Protein content of untreated human A375 melanoma cells (1 to 213 of 1917)

Whole-cell lysates were made from the human melanoma cell line A375, grown without treatment, as the baseline for a study of PIPPI. PIPPI is a small protein encoded by a short open reading frame that sits in the endoplasmic reticulum and binds the disulfide isomerase ERp44.

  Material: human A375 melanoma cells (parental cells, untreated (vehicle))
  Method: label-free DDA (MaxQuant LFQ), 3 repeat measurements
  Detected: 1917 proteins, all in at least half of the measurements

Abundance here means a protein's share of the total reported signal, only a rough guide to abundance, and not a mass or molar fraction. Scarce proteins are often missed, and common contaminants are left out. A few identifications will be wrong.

  VIM, Vimentin [P08670]: 3.8%
  ACTG1, Actin, cytoplasmic 2 [P63261]: 3.4%
  GAPDH, Glyceraldehyde-3-phosphate dehydrogenase [P04406]: 3.1%
  ENO1, Alpha-enolase [P06733]: 2.3%
  PKM, Pyruvate kinase PKM [P14618]: 1.9%
  HSP90AA1, Heat shock protein HSP 90-alpha [P07900]: 1.6%
  HSPA8, Heat shock cognate 71 kDa protein [P11142]: 1.5%
  EEF1A1/EEF1A1P5, Elongation factor 1-alpha 1 [P68104]: 1.5%
  H2BC14/H2BC15/H2BC9/…, Histone H2B type 1-M [Q99879]: 1.5%
  TUBA1B/TUBA4A, Tubulin alpha-1B chain [P68363]: 1.3%
  PGK1, Phosphoglycerate kinase 1 [P00558]: 1.2%
  LMNA, Prelamin-A/C [P02545]: 1.2%
  H4C1, Histone H4 [P62805]: 1.1%
  ALDOA, Fructose-bisphosphate aldolase A [P04075]: 1.1%
  TUBB4B, Tubulin beta-4B chain [P68371]: 1.1%
  PLEC, Plectin [Q15149]: 1.1%
  AHNAK, Neuroblast differentiation-associated protein AHNAK [Q09666]: 1%
  NPM1, Nucleophosmin [P06748]: 1%
  ANXA2/ANXA2P2, Annexin A2 [P07355]: 0.95%
  CFL1, Cofilin-1 [P23528]: 0.84%
  PPIA, Peptidyl-prolyl cis-trans isomerase A [P62937]: 0.82%
  TPI1, Triosephosphate isomerase [P60174]: 0.81%
  HSP90AB1, Heat shock protein HSP 90-beta [P08238]: 0.74%
  EEF2, Elongation factor 2 [P13639]: 0.74%
  ACTN4, Alpha-actinin-4 [O43707]: 0.74%
  ANXA1, Annexin A1 [P04083]: 0.68%
  HSPD1, 60 kDa heat shock protein, mitochondrial [P10809]: 0.66%
  H2AC14/H2AC12/H2AJ/…, Histone H2A type 1-J [Q99878]: 0.63%
  LDHA, L-lactate dehydrogenase A chain [P00338]: 0.62%
  RPS27A/UBA52/UBB/…, Ubiquitin-ribosomal protein eS31 fusion protein [P62979]: 0.54%
  HSPA5, Endoplasmic reticulum chaperone BiP [P11021]: 0.52%
  FLNA, Filamin-A [P21333]: 0.52%
  CALR, Calreticulin [P27797]: 0.5%
  HNRNPA2B1, Heterogeneous nuclear ribonucleoproteins A2/B1 [P22626]: 0.5%
  HSP90B1, Endoplasmin [P14625]: 0.48%
  HNRNPK, Heterogeneous nuclear ribonucleoprotein K [P61978]: 0.47%
  VCP, Transitional endoplasmic reticulum ATPase [P55072]: 0.44%
  PFN1, Profilin-1 [P07737]: 0.44%
  YWHAE, 14-3-3 protein epsilon [P62258]: 0.44%
  FLNB, Filamin-B [O75369]: 0.44%
  YWHAZ, 14-3-3 protein zeta/delta [P63104]: 0.43%
  HNRNPA1/HNRNPA1L2, Heterogeneous nuclear ribonucleoprotein A1 [P09651]: 0.43%
  ACTC1/ACTG2/ACTA1/…, Actin, alpha cardiac muscle 1 [P68032]: 0.43%
  PRDX1, Peroxiredoxin-1 [Q06830]: 0.39%
  S100A6, Protein S100-A6 [P06703]: 0.39%
  TKT, Transketolase [P29401]: 0.39%
  H3-3A, Histone H3.3 [P84243]: 0.39%
  CLTC, Clathrin heavy chain 1 [Q00610]: 0.38%
  LDHB, L-lactate dehydrogenase B chain [P07195]: 0.38%
  MYH9, Myosin-9 [P35579]: 0.37%
  LGALS1, Galectin-1 [P09382]: 0.37%
  TUBB, Tubulin beta chain [P07437]: 0.35%
  EIF5A/EIF5AL1, Eukaryotic translation initiation factor 5A-1 [P63241]: 0.34%
  NCL, Nucleolin [P19338]: 0.33%
  HSPA1B/HSPA1A, Heat shock 70 kDa protein 1B [P0DMV9]: 0.31%
  ATP5F1B, ATP synthase F(1) complex subunit beta, mitochondrial [P06576]: 0.3%
  PGAM1, Phosphoglycerate mutase 1 [P18669]: 0.3%
  HNRNPU, Heterogeneous nuclear ribonucleoprotein U [Q00839]: 0.29%
  SET/SETSIP, Protein SET [Q01105]: 0.29%
  RPLP2, Large ribosomal subunit protein P2 [P05387]: 0.29%
  UBA1, Ubiquitin-like modifier-activating enzyme 1 [P22314]: 0.29%
  MDH2, Malate dehydrogenase, mitochondrial [P40926]: 0.28%
  EIF4A1, Eukaryotic initiation factor 4A-I [P60842]: 0.27%
  CCT2, T-complex protein 1 subunit beta [P78371]: 0.25%
  HNRNPH1, Heterogeneous nuclear ribonucleoprotein H [P31943]: 0.24%
  RPSA, Small ribosomal subunit protein uS2 [P08865]: 0.24%
  CCT5, T-complex protein 1 subunit epsilon [P48643]: 0.24%
  PDIA3, Protein disulfide-isomerase A3 [P30101]: 0.24%
  TAGLN2, Transgelin-2 [P37802]: 0.23%
  FASN, Fatty acid synthase [P49327]: 0.23%
  C1QBP, Complement component 1 Q subcomponent-binding protein, mitochondrial [Q07021]: 0.23%
  HSPA9, Stress-70 protein, mitochondrial [P38646]: 0.23%
  PRKCSH, Glucosidase 2 subunit beta [P14314]: 0.22%
  CCT4, T-complex protein 1 subunit delta [P50991]: 0.22%
  CCT3, T-complex protein 1 subunit gamma [P49368]: 0.21%
  HSPH1, Heat shock protein 105 kDa [Q92598]: 0.21%
  DDX5, Probable ATP-dependent RNA helicase DDX5 [P17844]: 0.21%
  PRKDC, DNA-dependent protein kinase catalytic subunit [P78527]: 0.21%
  DHX9, ATP-dependent RNA helicase A [Q08211]: 0.21%
  PRDX6, Peroxiredoxin-6 [P30041]: 0.21%
  RPLP0/RPLP0P6, Large ribosomal subunit protein uL10 [P05388]: 0.2%
  TGM2, Protein-glutamine gamma-glutamyltransferase 2 [P21980]: 0.2%
  H1-2, Histone H1.2 [P16403]: 0.2%
  ATP5F1A, ATP synthase F(1) complex subunit alpha, mitochondrial [P25705]: 0.2%
  NME2/NME2P1, Nucleoside diphosphate kinase B [P22392]: 0.2%
  RACK1, Small ribosomal subunit protein RACK1 [P63244]: 0.2%
  CANX, Calnexin [P27824]: 0.2%
  GPI, Glucose-6-phosphate isomerase [P06744]: 0.19%
  P4HB, Protein disulfide-isomerase [P07237]: 0.19%
  TUBB8, Tubulin beta-8 chain [Q3ZCM7]: 0.19%
  IMPDH2, Inosine-5'-monophosphate dehydrogenase 2 [P12268]: 0.19%
  TXN, Thioredoxin [P10599]: 0.19%
  NAP1L1, Nucleosome assembly protein 1-like 1 [P55209]: 0.19%
  CCT6A, T-complex protein 1 subunit zeta [P40227]: 0.19%
  CSE1L, Exportin-2 [P55060]: 0.19%
  GANAB, Neutral alpha-glucosidase AB [Q14697]: 0.19%
  EEF1G, Elongation factor 1-gamma [P26641]: 0.19%
  CALM3/CALM2/CALM1, Calmodulin-3 [P0DP25]: 0.18%
  MSN, Moesin [P26038]: 0.18%
  TRIM28, Transcription intermediary factor 1-beta [Q13263]: 0.18%
  YWHAB, 14-3-3 protein beta/alpha [P31946]: 0.18%
  SLC3A2, Amino acid transporter heavy chain SLC3A2 [P08195]: 0.18%
  ANXA5, Annexin A5 [P08758]: 0.18%
  RPS3, Small ribosomal subunit protein uS3 [P23396]: 0.18%
  XRCC5, X-ray repair cross-complementing protein 5 [P13010]: 0.18%
  CCT8, T-complex protein 1 subunit theta [P50990]: 0.17%
  HNRNPL, Heterogeneous nuclear ribonucleoprotein L [P14866]: 0.17%
  GSTP1, Glutathione S-transferase P [P09211]: 0.17%
  HSPA4, Heat shock 70 kDa protein 4 [P34932]: 0.17%
  RPS3A, Small ribosomal subunit protein eS1 [P61247]: 0.17%
  MAGEA4, Melanoma-associated antigen 4 [P43358]: 0.17%
  XRCC6, X-ray repair cross-complementing protein 6 [P12956]: 0.17%
  TLN1, Talin-1 [Q9Y490]: 0.16%
  RPL4, Large ribosomal subunit protein uL4 [P36578]: 0.16%
  RPS2, Small ribosomal subunit protein uS5 [P15880]: 0.16%
  STIP1, Stress-induced-phosphoprotein 1 [P31948]: 0.16%
  RPS4X, Small ribosomal subunit protein eS4, X isoform [P62701]: 0.16%
  RPL7, Large ribosomal subunit protein uL30 [P18124]: 0.16%
  IQGAP1, Ras GTPase-activating-like protein IQGAP1 [P46940]: 0.16%
  PTBP1, Polypyrimidine tract-binding protein 1 [P26599]: 0.15%
  PCBP1, Poly(rC)-binding protein 1 [Q15365]: 0.15%
  S100A11, Protein S100-A11 [P31949]: 0.15%
  TUFM, Elongation factor Tu, mitochondrial [P49411]: 0.15%
  SFPQ, Splicing factor, proline- and glutamine-rich [P23246]: 0.15%
  TCP1, T-complex protein 1 subunit alpha [P17987]: 0.15%
  RPL10A, Large ribosomal subunit protein uL1 [P62906]: 0.15%
  TPM3, Tropomyosin alpha-3 chain [P06753]: 0.15%
  PABPC1/PABPC3, Polyadenylate-binding protein 1 [P11940]: 0.14%
  HNRNPC, Heterogeneous nuclear ribonucleoproteins C1/C2 [P07910]: 0.14%
  PTMA, Prothymosin alpha [P06454]: 0.14%
  RPL12, Large ribosomal subunit protein uL11 [P30050]: 0.14%
  SERBP1, SERPINE1 mRNA-binding protein 1 [Q8NC51]: 0.14%
  ACTN1, Alpha-actinin-1 [P12814]: 0.14%
  RPS5, Small ribosomal subunit protein uS7 [P46782]: 0.14%
  SLC25A5, ADP/ATP translocase 2 [P05141]: 0.14%
  YWHAQ, 14-3-3 protein theta [P27348]: 0.14%
  CCT7, T-complex protein 1 subunit eta [Q99832]: 0.14%
  ARHGDIA, Rho GDP-dissociation inhibitor 1 [P52565]: 0.14%
  MATR3, Matrin-3 [P43243]: 0.14%
  GDI2, Rab GDP dissociation inhibitor beta [P50395]: 0.13%
  RPS8, Small ribosomal subunit protein eS8 [P62241]: 0.13%
  PYGB, Glycogen phosphorylase, brain form [P11216]: 0.13%
  KPNB1, Importin subunit beta-1 [Q14974]: 0.13%
  CALU, Calumenin [O43852]: 0.13%
  PPIB, Peptidyl-prolyl cis-trans isomerase B [P23284]: 0.13%
  ILF3, Interleukin enhancer-binding factor 3 [Q12906]: 0.13%
  EEF1D, Elongation factor 1-delta [P29692]: 0.13%
  PRDX2, Peroxiredoxin-2 [P32119]: 0.13%
  RPL3, Large ribosomal subunit protein uL3 [P39023]: 0.13%
  PA2G4, Proliferation-associated protein 2G4 [Q9UQ80]: 0.13%
  RPLP1, Large ribosomal subunit protein P1 [P05386]: 0.12%
  RPL10, Large ribosomal subunit protein uL16 [P27635]: 0.12%
  YBX1, Y-box-binding protein 1 [P67809]: 0.12%
  PARK7, Parkinson disease protein 7 [Q99497]: 0.12%
  PCNA, Proliferating cell nuclear antigen [P12004]: 0.12%
  SND1, Staphylococcal nuclease domain-containing protein 1 [Q7KZF4]: 0.12%
  HNRNPM, Heterogeneous nuclear ribonucleoprotein M [P52272]: 0.12%
  HNRNPR, Heterogeneous nuclear ribonucleoprotein R [O43390]: 0.12%
  RPS7, Small ribosomal subunit protein eS7 [P62081]: 0.12%
  LMNB1, Lamin-B1 [P20700]: 0.11%
  KRT18, Keratin, type I cytoskeletal 18 [P05783]: 0.11%
  PHB1, Prohibitin 1 [P35232]: 0.11%
  DDX21, Nucleolar RNA helicase 2 [Q9NR30]: 0.11%
  PDIA6, Protein disulfide-isomerase A6 [Q15084]: 0.11%
  RAN, GTP-binding nuclear protein Ran [P62826]: 0.11%
  EEF1B2, Elongation factor 1-beta [P24534]: 0.11%
  PDIA4, Protein disulfide-isomerase A4 [P13667]: 0.11%
  RPS19, Small ribosomal subunit protein eS19 [P39019]: 0.11%
  RUVBL1, RuvB-like 1 [Q9Y265]: 0.11%
  RPL6, Large ribosomal subunit protein eL6 [Q02878]: 0.11%
  HDGF, Hepatoma-derived growth factor [P51858]: 0.11%
  NARS1, Asparagine--tRNA ligase, cytoplasmic [O43776]: 0.11%
  VCL, Vinculin [P18206]: 0.1%
  PAICS, Bifunctional phosphoribosylaminoimidazole carboxylase/phosphoribosylaminoimidazole succinocarboxamide synthetase [P22234]: 0.1%
  CAP1, Adenylyl cyclase-associated protein 1 [Q01518]: 0.1%
  EPRS1, Bifunctional glutamate/proline--tRNA ligase [P07814]: 0.1%
  RPS14, Small ribosomal subunit protein uS11 [P62263]: 0.1%
  RANBP1, Ran-specific GTPase-activating protein [P43487]: 0.1%
  NONO, Non-POU domain-containing octamer-binding protein [Q15233]: 0.1%
  HYOU1, Hypoxia up-regulated protein 1 [Q9Y4L1]: 0.1%
  RPL17, Large ribosomal subunit protein uL22 [P18621]: 0.1%
  CLIC1, Chloride intracellular channel protein 1 [O00299]: 0.1%
  EIF6, Eukaryotic translation initiation factor 6 [P56537]: 0.098%
  ALDOC, Fructose-bisphosphate aldolase C [P09972]: 0.096%
  HNRNPD, Heterogeneous nuclear ribonucleoprotein D0 [Q14103]: 0.096%
  SYNCRIP, Heterogeneous nuclear ribonucleoprotein Q [O60506]: 0.095%
  RPS6, Small ribosomal subunit protein eS6 [P62753]: 0.094%
  ARF1/ARF3, ADP-ribosylation factor 1 [P84077]: 0.093%
  RARS1, Arginine--tRNA ligase, cytoplasmic [P54136]: 0.093%
  RPL5, Large ribosomal subunit protein uL18 [P46777]: 0.093%
  ANXA6, Annexin A6 [P08133]: 0.091%
  YWHAG, 14-3-3 protein gamma [P61981]: 0.091%
  RPS12, Small ribosomal subunit protein eS12 [P25398]: 0.091%
  CAPN2, Calpain-2 catalytic subunit [P17655]: 0.091%
  AARS1, Alanine--tRNA ligase, cytoplasmic [P49588]: 0.09%
  CBX3, Chromobox protein homolog 3 [Q13185]: 0.09%
  RPS9, Small ribosomal subunit protein uS4 [P46781]: 0.088%
  RPL7A, Large ribosomal subunit protein eL8 [P62424]: 0.088%
  RPS18, Small ribosomal subunit protein uS13 [P62269]: 0.088%
  KRT8, Keratin, type II cytoskeletal 8 [P05787]: 0.088%
  PTGES3, Prostaglandin E synthase 3 [Q15185]: 0.087%
  FSCN1, Fascin [Q16658]: 0.087%
  ACADVL, Very long-chain specific acyl-CoA dehydrogenase, mitochondrial [P49748]: 0.086%
  ATP1A1, Sodium/potassium-transporting ATPase subunit alpha-1 [P05023]: 0.086%
  FUS, RNA-binding protein FUS [P35637]: 0.086%
  MYL6, Myosin light polypeptide 6 [P60660]: 0.084%
  PRPF8, Pre-mRNA-processing-splicing factor 8 [Q6P2Q9]: 0.083%
  LRRC59, Leucine-rich repeat-containing protein 59 [Q96AG4]: 0.083%
  PAGE5, P antigen family member 5 [Q96GU1]: 0.083%
  PRPF19, Pre-mRNA-processing factor 19 [Q9UMS4]: 0.083%
  S100A10, Protein S100-A10 [P60903]: 0.082%
  DDX39A, ATP-dependent RNA helicase DDX39A [O00148]: 0.082%
  AK2, Adenylate kinase 2, mitochondrial [P54819]: 0.081%

The most abundant proteins are vimentin, cytoplasmic actin, and the glycolytic enzymes GAPDH, enolase and pyruvate kinase, with HSP90 and HSC70 close behind, as expected for a cultured mesenchymal-like tumour line. Abundant ER-lumen proteins such as BiP, calreticulin and endoplasmin are also present. Values are each protein's share of the total measured signal, not absolute amounts, and the three replicates are technical repeats rather than independent cultures.